== Pyruvate dehydrogenase E1 component subunit alpha (l(1)G0334), Drosophila melanogaster ==

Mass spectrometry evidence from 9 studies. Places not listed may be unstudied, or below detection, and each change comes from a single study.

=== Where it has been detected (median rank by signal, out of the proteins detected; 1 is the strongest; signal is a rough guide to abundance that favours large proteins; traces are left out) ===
- whole body: #120 of 3100 (1 study)
- female reproductive tract: #280 of 1700 (1 study)
- midgut: #360 of 1900 (2 studies, 340 to 380)
- S2R+ cells: #830 of 4200 (1 study)
- S2 cells: #520 of 1400 (1 study)
- S2 cells (Drosophila melanogaster with Cricket paralysis virus): #540 of 1400 (1 study)
- male accessory gland: #640 of 1500 (1 study)
- testis: #1300 of 5700 (1 study)
- trachea: #470 of 700 (1 study)
- embryo: #840 of 1600 (1 study)

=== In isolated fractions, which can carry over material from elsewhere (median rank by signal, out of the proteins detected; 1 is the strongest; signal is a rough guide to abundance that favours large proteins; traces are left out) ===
- L2-4 cells, membranes: #640 of 3900 (1 study)
- L2-4 cells, final pellet: #630 of 3300 (1 study)
- L2-4 cells, soluble nuclear extract: #740 of 3800 (1 study)
- L2-4 cells, chromatin: #870 of 3400 (1 study)